## Ceramide species in untreated human Jurkat T cells

Ceramides are sphingolipids consisting of a sphingoid base joined to a fatty acid. They serve as precursors of sphingomyelin and glycosphingolipids and also act as signalling lipids. Here ceramides from untreated Jurkat T-leukemia cells were profiled by reversed-phase LC-MS in negative ion mode.

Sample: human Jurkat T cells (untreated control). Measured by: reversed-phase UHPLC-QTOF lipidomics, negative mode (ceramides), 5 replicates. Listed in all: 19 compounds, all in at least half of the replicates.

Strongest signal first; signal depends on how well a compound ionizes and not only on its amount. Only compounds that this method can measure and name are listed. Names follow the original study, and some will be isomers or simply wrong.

Cer 18:1;O2/16:0; Cer 18:1;O2/24:1; Cer 18:1;O2/24:0; Cer 18:1;O2/22:0; Cer 18:0;O2/16:0; Cer 18:1;O2/18:0; Cer 18:2;O2/22:0; Cer 18:1;O2/14:0; Cer 18:2;O2/16:0; Cer 18:1;O2/20:0; Cer 18:1;O2/15:0; Cer 18:0;O2/24:0; Cer 18:1;O2/17:0; Cer 18:0;O2/22:0; Cer 18:2;O2/18:0; Cer 18:0;O2/18:0; Cer 18:2;O2/20:0; Cer 18:0;O2/14:0; Cer 18:1;O2/16:0;O.

Cer 18:1;O2/16:0 and Cer 18:1;O2/24:1 together make up most of the ceramide signal, which matches the chain pattern of the cells' sphingomyelins. Dihydroceramides with a saturated 18:0 base and hydroxylated species are minor.